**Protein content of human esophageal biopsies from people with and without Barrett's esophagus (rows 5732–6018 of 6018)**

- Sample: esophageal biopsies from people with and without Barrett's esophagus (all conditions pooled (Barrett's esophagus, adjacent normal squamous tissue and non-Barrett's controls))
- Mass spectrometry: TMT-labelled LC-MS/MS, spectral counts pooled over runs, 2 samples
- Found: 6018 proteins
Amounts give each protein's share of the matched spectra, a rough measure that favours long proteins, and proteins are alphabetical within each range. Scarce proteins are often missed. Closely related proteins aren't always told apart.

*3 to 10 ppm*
Gene name	Accession
ABHD3	Q8WU67
ABHD5	Q8WTS1
ADAMTSL1	Q8N6G6
ADGRE5	P48960
AJUBA	Q96IF1
ALG1	Q9BT22
ALG12	Q9BV10
ANKRD27	Q96NW4
ANKRD54	Q6NXT1
ANO6	Q4KMQ2
AP4M1	O00189
APOL3	O95236
ARHGAP25	P42331
ARHGEF11	O15085
ARVCF	O00192
ASPG	Q86U10
ATG101	Q9BSB4
ATG2A	Q2TAZ0
ATL1	Q8WXF7
AVL9	Q8NBF6
BCL11B	Q9C0K0
BECN1	Q14457
BIRC2	Q13490
BTK	Q06187
C12orf57	Q99622
C5orf24	Q7Z6I8
CAMSAP2	Q08AD1
CASP10	Q92851
CCDC90B	Q9GZT6
CCNL2	Q96S94
CD34	P28906
CELF2	O95319
CEP135	Q66GS9
CEP68	Q76N32
CFHR2	P36980
CHCHD5	Q9BSY4
CHMP4C	Q96CF2
CHMP7	Q8WUX9
CHUK	O15111
CLPTM1L	Q96KA5
CLSTN1	O94985
CNKSR1	Q969H4
CNNM3	Q8NE01
COL8A1	P27658
COMMD2	Q86X83
CRACR2A	Q9BSW2
CRYM	Q14894
CTDSPL2	Q05D32
CWF19L2	Q2TBE0
CYBC1	Q9BQA9
CYTH1	Q15438
DCAF11	Q8TEB1
DCAF5	Q96JK2
DCTN5	Q9BTE1
DDC	P20711
DGUOK	Q16854
DIP2C	Q9Y2E4
DUSP19	Q8WTR2
DVL2	O14641
DYRK2	Q92630
ECE1	P42892
ELMOD2	Q8IZ81
EPHB4	P54760
ERO1B	Q86YB8
EXOC3L2	Q2M3D2
FAM120C	Q9NX05
FAM177A1	Q8N128
FAM210B	Q96KR6
FAM3A	P98173
FAS	P25445
FASTKD5	Q7L8L6
FBXO22	Q8NEZ5
FBXO30	Q8TB52
FBXO38	Q6PIJ6
FERRY3	Q9NQ89
FGL2	Q14314
FILIP1L	Q4L180
FKBP10	Q96AY3
FRMD6	Q96NE9
FUT2	Q10981
GABARAP	O95166
GALNS	P34059
GAMT	Q14353
GGT2P	P36268
GGT6	Q6P531
GPD1	P21695
GTF2H3	Q13889
HAX1	O00165
HDAC7	Q8WUI4
HERC2	O95714
HIKESHI	Q53FT3
HLA-DPB1	P04440
HLCS	P50747
HSDL1	Q3SXM5
HYCC2	Q8IXS8
IGFBP4	P22692
IGHMBP2	P38935
IMP4	Q96G21
INA	Q16352
INTS11	Q5TA45
INTS12	Q96CB8
IQGAP3	Q86VI3
IRF3	Q14653
IRF9	Q00978
IRS1	P35568
ITFG2	Q969R8
ITGA7	Q13683
ITGA9	Q13797
ITLN1	Q8WWA0
KCTD9	Q7L273
KDM5C	P41229
KHDRBS3	O75525
KLRG2	A4D1S0
KRT23	Q9C075
L1CAM	P32004
LARP4	Q71RC2
LRRC8E	Q6NSJ5
MANBA	O00462
MAP2K7	O14733
MAPK7	Q13164
MAPK9	P45984
MARVELD2	Q8N4S9
MB21D2	Q8IYB1
MBLAC2	Q68D91
MDK	P21741
MED11	Q9P086
MED15	Q96RN5
MED25	Q71SY5
METTL16	Q86W50
MFGE8	Q08431
MFSD5	Q6N075
MGAT2	Q10469
MLLT1	Q03111
MMTAG2	Q9BU76
MON1B	Q7L1V2
MOXD1	Q6UVY6
MPP1	Q00013
MRPL41	Q8IXM3
MSLN	Q13421
MTA3	Q9BTC8
MTMR14	Q8NCE2
MTNAP1	Q9BSJ5
MX2	P20592
MYO9A	B2RTY4
MZT2B	Q6NZ67
NAB1	Q13506
NACC1	Q96RE7
NEMP1	O14524
NF1	P21359
NF2	P35240
NFKBIB	Q15653
NFRKB	Q6P4R8
NFX1	Q12986
NGDN	Q8NEJ9
NIPAL3	Q6P499
NMI	Q13287
NOPCHAP1	Q8N5I9
NRF1	Q16656
NSMCE1	Q8WV22
NT5E	P21589
OBSCN	Q5VST9
ODF2	Q5BJF6
OLFML1	Q6UWY5
OSBPL3	Q9H4L5
PAN3	Q58A45
PARG	Q86W56
PARS2	Q7L3T8
PAXBP1	Q9Y5B6
PDE4D	Q08499
PDGFRB	P09619
PDZK1IP1	Q13113
PGAP4	Q9BRR3
PHKA2	P46019
PIK3CA	P42336
PINX1	Q96BK5
PLCB4	Q15147
PLEKHF1	Q96S99
PLIN4	Q96Q06
PLOD1	Q02809
PLXNA1	Q9UIW2
PNISR	Q8TF01
POGZ	Q7Z3K3
POLD3	Q15054
POLR3A	O14802
POMGNT2	Q8NAT1
PPP2R3A	Q06190
PRDM2	Q13029
PTAR1	Q7Z6K3
PTGIS	Q16647
PTPN14	Q15678
PTPN3	P26045
PTPRN2	Q92932
PXDN	Q92626
R3HCC1	Q9Y3T6
RAB31	Q13636
RAB34	Q9BZG1
RASIP1	Q5U651
RBM15B	Q8NDT2
RBM5	P52756
RBMS1	P29558
RBPJ	Q06330
RBPMS	Q93062
RFT1	Q96AA3
RFTN1	Q14699
RIMOC1	A6NDU8
RIT1	Q92963
RNF169	Q8NCN4
RNF2	Q99496
RNF220	Q5VTB9
RNF31	Q96EP0
RPS6KA5	O75582
RPUSD4	Q96CM3
RSBN1	Q5VWQ0
SBF2	Q86WG5
SEC14L1	Q92503
SECISBP2L	Q93073
SEMA4D	Q92854
SERPINB12	Q96P63
SETMAR	Q53H47
SGCB	Q16585
SGSM3	Q96HU1
SH3YL1	Q96HL8
SLC29A1	Q99808
SLC35E1	Q96K37
SLC44A3	Q8N4M1
SLC9A3	P48764
SMAD3	P84022
SMC6	Q96SB8
SMG7	Q92540
SNX21	Q969T3
SPARCL1	Q14515
SRFBP1	Q8NEF9
STING1	Q86WV6
SUGP1	Q8IWZ8
SUGP2	Q8IX01
TAF9	Q16594
TAOK2	Q9UL54
TBC1D20	Q96BZ9
TCHP	Q9BT92
TEX2	Q8IWB9
THADA	Q6YHU6
THNSL1	Q8IYQ7
THOC5	Q13769
THOC7	Q6I9Y2
TIMM10B	Q9Y5J6
TIMM29	Q9BSF4
TLE1	Q04724
TLK2	Q86UE8
TMCO3	Q6UWJ1
TMT1B	Q6UX53
TNIK	Q9UKE5
TNIP2	Q8NFZ5
TOR1A	O14656
TP53INP2	Q8IXH6
TPBG	Q13641
TRAPPC5	Q8IUR0
TRIM3	O75382
TRIM32	Q13049
TRMT5	Q32P41
TSC1	Q92574
TTC17	Q96AE7
TTC39C	Q8N584
TXNDC9	O14530
UBR7	Q8N806
UHRF2	Q96PU4
UIMC1	Q96RL1
URB2	Q14146
USF2	Q15853
USP13	Q92995
USP34	Q70CQ2
UVSSA	Q2YD98
UXS1	Q8NBZ7
VGLL4	Q14135
VKORC1L1	Q8N0U8
VMA12	Q8N511
VPS13B	Q7Z7G8
VRK3	Q8IV63
WDFY2	Q96P53
WDR20	Q8TBZ3
WDR45B	Q5MNZ6
WNT5A	P41221
YAF2	Q8IY57
ZMYM2	Q9UBW7
ZNF28	P17035
ZNF592	Q92610
ZNF687	Q8N1G0
ZNF787	Q6DD87